**B4galnt2 (Beta-1,4 N-acetylgalactosaminyltransferase 2) in Mus musculus**

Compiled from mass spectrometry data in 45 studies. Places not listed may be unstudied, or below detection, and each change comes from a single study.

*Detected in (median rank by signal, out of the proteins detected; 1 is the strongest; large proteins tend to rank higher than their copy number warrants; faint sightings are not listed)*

- proximal colon [rank 130 of 5900 (1 study)]
- colon epithelium (Mus musculus with Citrobacter rodentium) [rank 290 of 6300 (1 study)]
- colon epithelial cells [rank 310 of 5800 (4 studies, 120 to 800)]
- small intestine epithelium [rank 290 of 4200 (2 studies, 200 to 380)]
- cecum [rank 320 of 4200 (1 study)]
- intestinal crypt (Paneth cell-enriched) [rank 170 of 1000 (1 study)]
- intestinal epithelial cells [rank 480 of 7300 (1 study)]
- sperm [rank 450 of 4200 (1 study)]
- distal colon [rank 550 of 6000 (1 study)]
- intestinal villus [rank 240 of 1000 (1 study)]
- colon secretory progenitor cells [rank 300 of 1100 (1 study)]
- large intestine [rank 800 of 7300 (1 study)]
- colon absorptive progenitor cells [rank 420 of 1600 (1 study)]
- ileum [rank 690 of 3800 (2 studies, 330 to 1000)]
- intestine [rank 920 of 6000 (4 studies, 550 to 3900)]
- intestinal crypts [rank 740 of 3800 (2 studies, 170 to 1300)]
- jejunum [rank 890 of 4500 (4 studies, 470 to 1100)]
- intestinal organoids [rank 900 of 4600 (3 studies, 850 to 1100)]
- colon crypt stem cells [rank 570 of 1600 (1 study)]
- small intestine [rank 1100 of 6000 (2 studies, 1000 to 1200)]
- colon [rank 930 of 3700 (10 studies, middle half 590 to 1400)]
- Paneth cells [rank 1000 of 4600 (1 study)]
- colon enterocytes [rank 620 of 1500 (1 study)]
- Paneth cells (Mus musculus with Salmonella enterica) [rank 1100 of 4600 (1 study)]
- colon (Mus musculus with Citrobacter rodentium) [rank 1300 of 4700 (1 study)]
- colonic mucus [rank 870 of 1500 (1 study)]
- mini-oocytes [rank 2300 of 6000 (1 study)]

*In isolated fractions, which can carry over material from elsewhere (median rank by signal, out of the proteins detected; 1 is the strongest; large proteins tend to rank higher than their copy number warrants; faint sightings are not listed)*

- intestine, integral membranes [rank 81 of 1900 (1 study)]
- intestinal organoids, mitochondria [rank 510 of 2700 (1 study)]

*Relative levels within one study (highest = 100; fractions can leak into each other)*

- intestinal crypt (Paneth cell-enriched) 100, intestinal villus 68, intestinal smooth muscle 18
- large intestine 100, small intestine 46, stomach 10

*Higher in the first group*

- differentiated enterocyte-like state (Wnt inhibition with IWP-2) vs crypt-like state (Wnt stimulation with CHIR99021) [mini-gut organoids grown from mouse Lgr5+ intestinal stem cells in Matrigel]: 1.6x (n=3)
- differentiated (Wnt inhibition, IWP-2) vs crypt-like (Wnt stimulation, CHIR99021) [mini-gut organoids grown in Matrigel from mouse Lgr5+ intestinal stem cells]: 1.6x (n=3)
- 4F mini-oocytes (day 21) vs in vivo fully grown oocytes [oocyte-like cells (mini-oocytes) induced in culture from mouse embryonic stem cells vs fully grown oocytes collected from ovaries of mice]: 5.5x (n=3)
- 8F mini-oocytes (day 21) vs in vivo fully grown oocytes [oocyte-like cells (mini-oocytes) induced in culture from mouse embryonic stem cells vs fully grown oocytes collected from ovaries of mice]: 4.2x (n=3)

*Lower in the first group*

- germ-free vs conventional microbiota [cecum of adult female C57BL/6J mice]: 1.5x (n=7)
- epithelial Dhps deletion vs floxed control, both infected with Citrobacter rodentium [isolated colonic epithelial cells of mice]: 1.7x (n=3)
- treated vs untreated [proximal colon of mice]: 1.5x (n=8)

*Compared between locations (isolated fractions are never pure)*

- secretory progenitors and deep crypt secretory cells vs stem cells [Mus musculus]: 2.8x higher (n=3)
- distal vs proximal colon epithelium [Mus musculus]: 5.8x lower (n=4)
- crypt region (Paneth cell-enriched) vs smooth muscle [laser-capture microdissected regions of mouse small intestine]: 4.8x higher (n=3)
- epithelial cell-enriched fraction vs whole jejunum tissue [Mus musculus]: 1.9x higher (n=9)